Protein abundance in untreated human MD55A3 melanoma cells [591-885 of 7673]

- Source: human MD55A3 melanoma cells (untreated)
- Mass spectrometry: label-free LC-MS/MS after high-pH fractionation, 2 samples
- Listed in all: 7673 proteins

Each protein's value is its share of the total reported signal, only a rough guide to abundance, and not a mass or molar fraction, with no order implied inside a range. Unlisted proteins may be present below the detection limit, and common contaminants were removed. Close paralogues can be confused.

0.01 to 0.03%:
Alcohol dehydrogenase class-3 (ADH5); Adenylosuccinate synthetase isozyme 2 (ADSS2); Protein ELYS (AHCTF1); Apoptosis-inducing factor 1, mitochondrial (AIFM1); Aminoacyl tRNA synthase complex-interacting multifunctional protein 2 (AIMP2); Adenylate kinase isoenzyme 1 (AK1); Aflatoxin B1 aldehyde reductase member 2 (AKR7A2); Aldehyde dehydrogenase X, mitochondrial (ALDH1B1); Coatomer subunit delta (ARCN1); Arginine and glutamate-rich protein 1 (ARGLU1); Rho guanine nucleotide exchange factor 1 (ARHGEF1); Actin-related protein 2/3 complex subunit 1B (ARPC1B); Actin-related protein 2/3 complex subunit 4 (ARPC4); Copper transport protein ATOX1 (ATOX1); ATP synthase F(1) complex subunit gamma, mitochondrial (ATP5F1C); ATP synthase F(0) complex subunit e, mitochondrial (ATP5ME); ATP synthase peripheral stalk subunit d, mitochondrial (ATP5PD); V-type proton ATPase subunit B, brain isoform (ATP6V1B2); V-type proton ATPase subunit G 1 (ATP6V1G1); Large proline-rich protein BAG6 (BAG6); Tyrosine-protein kinase BAZ1B (BAZ1B); BRD4-interacting chromatin-remodeling complex-associated protein (BICRA); Transcription factor BTF3 homolog 4 (BTF3L4); Bystin (BYSL); Cullin-associated NEDD8-dissociated protein 1 (CAND1); F-actin-capping protein subunit alpha-2 (CAPZA2); Caveolae-associated protein 3 (CAVIN3).
Core-binding factor subunit beta (CBFB); Carbonyl reductase [NADPH] 3 (CBR3); Coiled-coil domain-containing protein 124 (CCDC124); CD59 glycoprotein (CD59); Cell division cycle 5-like protein (CDC5L); Cyclin-dependent kinase 1 (CDK1); Protein CDV3 homolog (CDV3); CUGBP Elav-like family member 1 (CELF1); Charged multivesicular body protein 1b (CHMP1B); Cytoskeleton-associated protein 5 (CKAP5); Creatine kinase B-type (CKB); Calponin-2 (CNN2); Calponin-3 (CNN3); Protein canopy homolog 2 (CNPY2); Cytochrome c oxidase subunit 6B1 (COX6B1); Oxygen-dependent coproporphyrinogen-III oxidase, mitochondrial (CPOX); Cleavage and polyadenylation specificity factor subunit 6 (CPSF6); Cysteine-rich protein 2 (CRIP2); Cold shock domain-containing protein E1 (CSDE1); Catenin beta-1 (CTNNB1); Catenin delta-1 (CTNND1); Src substrate cortactin (CTTN); DAZ-associated protein 1 (DAZAP1); Drebrin (DBN1); Dynactin subunit 1 (DCTN1); Dynactin subunit 2 (DCTN2); D-dopachrome decarboxylase (DDT/DDTL).
ATP-dependent RNA helicase DDX19A (DDX19A); ATP-dependent RNA helicase DDX54 (DDX54); Probable ATP-dependent RNA helicase DDX56 (DDX56); DNA fragmentation factor subunit alpha (DFFA); ATP-dependent RNA helicase DHX15 (DHX15); Dihydrolipoyllysine-residue succinyltransferase component of 2-oxoglutarate dehydrogenase complex, mitochondrial (DLST); Dihydropyrimidinase-related protein 3 (DPYSL3); Dystonin (DST); Thymidylate kinase (DTYMK); Dynein light chain roadblock-type 1 (DYNLRB1/DYNLRB2); Delta(3,5)-Delta(2,4)-dienoyl-CoA isomerase, mitochondrial (ECH1); Enoyl-CoA hydratase, mitochondrial (ECHS1); Early endosome antigen 1 (EEA1); 116 kDa U5 small nuclear ribonucleoprotein component (EFTUD2); Eukaryotic translation initiation factor 3 subunit E (EIF3E); Eukaryotic translation initiation factor 4E-binding protein 1 (EIF4EBP1); Eukaryotic translation initiation factor 5B (EIF5B); Eukaryotic translation initiation factor 6 (EIF6); Gamma-enolase (ENO2); Transcription and mRNA export factor ENY2 (ENY2); Epidermal growth factor receptor kinase substrate 8 (EPS8); Endoplasmic reticulum resident protein 44 (ERP44); S-formylglutathione hydrolase (ESD); Electron transfer flavoprotein subunit alpha, mitochondrial (ETFA); Persulfide dioxygenase ETHE1, mitochondrial (ETHE1); Ezrin (EZR); Protein FAM50A (FAM50A).
Phenylalanine--tRNA ligase alpha subunit (FARSA); Phenylalanine--tRNA ligase beta subunit (FARSB); Ubiquitin-like FUBI-ribosomal protein eS30 fusion protein (FAU); Peptidyl-prolyl cis-trans isomerase FKBP10 (FKBP10); Peptidyl-prolyl cis-trans isomerase FKBP1A (FKBP1A); Protein flightless-1 homolog (FLII); Filamin-B (FLNB); pre-rRNA 2'-O-ribose RNA methyltransferase FTSJ3 (FTSJ3); RNA-binding protein FXR1 (FXR1); Ras GTPase-activating protein-binding protein 2 (G3BP2); Glucose-6-phosphate 1-dehydrogenase (G6PD); Galactokinase (GALK1); Transcriptional repressor p66-beta (GATAD2B); Glutamine amidotransferase-like class 1 domain-containing protein 3, mitochondrial (GATD3); Rab GDP dissociation inhibitor alpha (GDI1); Glutaredoxin-3 (GLRX3); Guanine nucleotide-binding protein G(s) subunit alpha isoforms short (GNAS); Guanine nucleotide-binding protein G(I)/G(S)/G(T) subunit beta-2 (GNB2); Guanine nucleotide-binding protein-like 3 (GNL3); Golgin subfamily B member 1 (GOLGB1); General transcription factor IIF subunit 1 (GTF2F1); PTB domain-containing engulfment adapter protein 1 (GULP1); Histone H1.10 (H1-10); Hydroxyacylglutathione hydrolase, mitochondrial (HAGH); Host cell factor 1 (HCFC1); Beta-hexosaminidase subunit beta (HEXB); 3-hydroxyisobutyrate dehydrogenase, mitochondrial (HIBADH).
Hexokinase-1 (HK1); Hippocalcin-like protein 1 (HPCAL1/HPCA); 3-hydroxyacyl-CoA dehydrogenase type-2 (HSD17B10); E3 ubiquitin-protein ligase HUWE1 (HUWE1); Isocitrate dehydrogenase [NADP] cytoplasmic (IDH1); Isocitrate dehydrogenase [NADP], mitochondrial (IDH2); Insulin-like growth factor 2 mRNA-binding protein 2 (IGF2BP2); Cation-independent mannose-6-phosphate receptor (IGF2R); Alpha-internexin (INA); Integrin beta-1 (ITGB1); Protein ITPRID2 (ITPRID2); KN motif and ankyrin repeat domain-containing protein 2 (KANK2); Lysine--tRNA ligase (KARS1); Kinesin light chain 1 (KLC1); LIM and SH3 domain protein 1 (LASP1); Galectin-3 (LGALS3); Protein lin-7 homolog C (LIN7C); Protein ERGIC-53 (LMAN1); LIM domain only protein 7 (LMO7); Lysyl oxidase homolog 3 (LOXL3); Leucine-rich repeat flightless-interacting protein 1 (LRRFIP1); Leucine zipper protein 1 (LUZP1); Core histone macro-H2A.1 (MACROH2A1); Mitotic spindle assembly checkpoint protein MAD1 (MAD1L1); Mesencephalic astrocyte-derived neurotrophic factor (MANF); Mitogen-activated protein kinase 1 (MAPK1); Myristoylated alanine-rich C-kinase substrate (MARCKS).
Methionine adenosyltransferase 2 subunit beta (MAT2B); Methylcrotonoyl-CoA carboxylase beta chain, mitochondrial (MCCC2); DNA replication licensing factor MCM5 (MCM5); Methionine aminopeptidase 1 (METAP1); Proliferation marker protein Ki-67 (MKI67); Large ribosomal subunit protein uL11m (MRPL11); mRNA turnover protein 4 homolog (MRTO4); Metallothionein-1X (MT1X); Exosome RNA helicase MTR4 (MTREX); Unconventional myosin-XVI (MYO16); Unconventional myosin-XVIIIa (MYO18A); N-alpha-acetyltransferase 50 (NAA50); Nicotinamide phosphoribosyltransferase (NAMPT); N-acetylneuraminate-9-phosphate synthase (NANS); Asparagine--tRNA ligase, cytoplasmic (NARS1); NADH dehydrogenase [ubiquinone] 1 alpha subcomplex subunit 2 (NDUFA2); NADH dehydrogenase [ubiquinone] 1 alpha subcomplex subunit 5 (NDUFA5); NADH dehydrogenase [ubiquinone] 1 beta subcomplex subunit 10 (NDUFB10); NADH-ubiquinone oxidoreductase 75 kDa subunit, mitochondrial (NDUFS1); NEDD8-MDP1 readthrough (NEDD8-MDP1); Putative nucleoside diphosphate kinase (NME2P1); NAD(P) transhydrogenase, mitochondrial (NNT); RNA-binding protein NOB1 (NOB1); Nucleolar and coiled-body phosphoprotein 1 (NOLC1); Nitric oxide synthase-interacting protein (NOSIP); Puromycin-sensitive aminopeptidase (NPEPPS); Vesicle-fusing ATPase (NSF).
Nucleobindin-1 (NUCB1); Cleavage and polyadenylation specificity factor subunit 5 (NUDT21); ADP-sugar pyrophosphatase (NUDT5); Nuclear pore complex protein Nup153 (NUP153); Nuclear RNA export factor 1 (NXF1); Dynamin-like GTPase OPA1, mitochondrial (OPA1); Oxysterol-binding protein-related protein 3 (OSBPL3); Prolyl 3-hydroxylase 1 (P3H1); Polyadenylate-binding protein 2 (PABPN1); Protein kinase C and casein kinase substrate in neurons protein 2 (PACSIN2); Protein kinase C and casein kinase substrate in neurons protein 3 (PACSIN3); Platelet-activating factor acetylhydrolase IB subunit alpha1 (PAFAH1B3); Serine/threonine-protein kinase PAK 2 (PAK2); PEST proteolytic signal-containing nuclear protein (PCNP); 28 kDa heat- and acid-stable phosphoprotein (PDAP1); Dual specificity calcium/calmodulin-dependent 3',5'-cyclic nucleotide phosphodiesterase 1C (PDE1C); Myomegalin (PDE4DIP); Pyruvate dehydrogenase E1 component subunit beta, mitochondrial (PDHB); Pescadillo homolog (PES1); Phosphoribosylformylglycinamidine synthase (PFAS); Prefoldin subunit 1 (PFDN1); Prefoldin subunit 2 (PFDN2); Prefoldin subunit 6 (PFDN6); ATP-dependent 6-phosphofructokinase, muscle type (PFKM); 6-phosphogluconolactonase (PGLS); Glycerol-3-phosphate phosphatase (PGP); PHD finger-like domain-containing protein 5A (PHF5A).
Procollagen-lysine,2-oxoglutarate 5-dioxygenase 2 (PLOD2); Pinin (PNN); Polymerase delta-interacting protein 3 (POLDIP3); DNA-directed RNA polymerase II subunit RPB1 (POLR2A); Inorganic pyrophosphatase (PPA1); Peptidyl-prolyl cis-trans isomerase F, mitochondrial (PPIF); Serine/threonine-protein phosphatase 5 (PPP5C); Thioredoxin-dependent peroxide reductase, mitochondrial (PRDX3); cAMP-dependent protein kinase type II-alpha regulatory subunit (PRKAR2A); Pre-mRNA-processing-splicing factor 8 (PRPF8); Proteasome subunit beta type-1 (PSMB1); Proteasome subunit beta type-4 (PSMB4); 26S proteasome non-ATPase regulatory subunit 11 (PSMD11); Proteasome activator complex subunit 1 (PSME1); Proteasome activator complex subunit 2 (PSME2); Proteasome activator complex subunit 3 (PSME3); Transcriptional regulator protein Pur-beta (PURB); Glycogen phosphorylase, brain form (PYGB); Ras-related protein Rab-11B (RAB11B/RAB11A); Ras-related protein Rab-13 (RAB13); DNA repair protein RAD50 (RAD50); Ran GTPase-activating protein 1 (RANGAP1); Arginine--tRNA ligase, cytoplasmic (RARS1); RNA-binding protein 28 (RBM28); RNA-binding protein 3 (RBM3); Regulator of chromosome condensation (RCC1); E3 ubiquitin-protein ligase BRE1B (RNF40).
RNA-binding protein RO60 (RO60); Large ribosomal subunit protein eL38 (RPL38); Regulation of nuclear pre-mRNA domain-containing protein 1B (RPRD1B); Small ribosomal subunit protein uS19 (RPS15); Ribosomal RNA processing protein 1 homolog A (RRP1); Serine--tRNA ligase, mitochondrial (SARS2); Sterol carrier protein 2 (SCP2); 45 kDa calcium-binding protein (SDF4); Succinate dehydrogenase [ubiquinone] iron-sulfur subunit, mitochondrial (SDHB); Protein SEC13 homolog (SEC13); Protein transport protein Sec31A (SEC31A); Protein transport protein Sec61 subunit beta (SEC61B); Glia-derived nexin (SERPINE2); Protein SET (SET); Splicing factor 3B subunit 3 (SF3B3); Splicing factor 3B subunit 5 (SF3B5); Endophilin-A2 (SH3GL1); SHC-transforming protein 1 (SHC1); SWI/SNF-related matrix-associated actin-dependent regulator of chromatin subfamily A member 5 (SMARCA5); SWI/SNF complex subunit SMARCC1 (SMARCC1); Structural maintenance of chromosomes protein 4 (SMC4); U5 small nuclear ribonucleoprotein 200 kDa helicase (SNRNP200); U5 small nuclear ribonucleoprotein 40 kDa protein (SNRNP40); U2 small nuclear ribonucleoprotein A' (SNRPA1); Small nuclear ribonucleoprotein-associated proteins B and B' (SNRPB/SNRPN); U2 small nuclear ribonucleoprotein B'' (SNRPB2); Small nuclear ribonucleoprotein Sm D1 (SNRPD1).
Small nuclear ribonucleoprotein Sm D2 (SNRPD2); Small nuclear ribonucleoprotein E (SNRPE); Small nuclear ribonucleoprotein F (SNRPF); Sorting nexin-2 (SNX2); Protein SON (SON); C-Jun-amino-terminal kinase-interacting protein 4 (SPAG9); SPATS2-like protein (SPATS2L); SLIT-ROBO Rho GTPase-activating protein 2 (SRGAP2); Serine/arginine-rich splicing factor 10 (SRSF10); Serine/arginine-rich splicing factor 9 (SRSF9); FACT complex subunit SSRP1 (SSRP1); Stathmin-2 (STMN2); E3 ubiquitin-protein ligase CHIP (STUB1); Activated RNA polymerase II transcriptional coactivator p15 (SUB1); Succinate--CoA ligase [ADP/GDP-forming] subunit alpha, mitochondrial (SUCLG1); Protein SGT1 homolog (SUGT1); Inactive C-alpha-formylglycine-generating enzyme 2 (SUMF2); Small ubiquitin-related modifier 2 (SUMO2); Transcription elongation factor SPT5 (SUPT5H); Supervillin (SVIL); Transcription elongation regulator 1 (TCERG1); Treacle protein (TCOF1); Protein-glutamine gamma-glutamyltransferase 2 (TGM2); Cytotoxic granule associated RNA binding protein TIA1 (TIA1); Tropomodulin-3 (TMOD3); Mitochondrial import receptor subunit TOM70 (TOMM70); Tumor protein D54 (TPD52L2).
Transformer-2 protein homolog beta (TRA2B); Multifunctional methyltransferase subunit TRM112-like protein (TRMT112); Tubulin beta-2B chain (TUBB2B); Tubulin beta-6 chain (TUBB6); Twinfilin-2 (TWF2); Thioredoxin (TXN); Thymidylate synthase (TYMS); SUMO-activating enzyme subunit 2 (UBA2); Ubiquitin-ribosomal protein eL40 fusion protein (UBA52); Ubiquitin-associated protein 2-like (UBAP2L); NEDD8-conjugating enzyme Ubc12 (UBE2M); Ubiquitin-conjugating enzyme E2 variant 2 (UBE2V2); Nucleolar transcription factor 1 (UBTF); UDP-glucose 6-dehydrogenase (UGDH); UTP--glucose-1-phosphate uridylyltransferase (UGP2); Cytochrome b-c1 complex subunit 1, mitochondrial (UQCRC1); Cytochrome b-c1 complex subunit 2, mitochondrial (UQCRC2); Ubiquitin carboxyl-terminal hydrolase 14 (USP14); Ubiquitin carboxyl-terminal hydrolase 5 (USP5); Vesicle-associated membrane protein-associated protein A (VAPA); ATPase WRNIP1 (WRNIP1); X-ray repair cross-complementing protein 5 (XRCC5); YTH domain-containing family protein 2 (YTHDF2); Zinc finger CCCH-type antiviral protein 1 (ZC3HAV1); Zyxin (ZYX).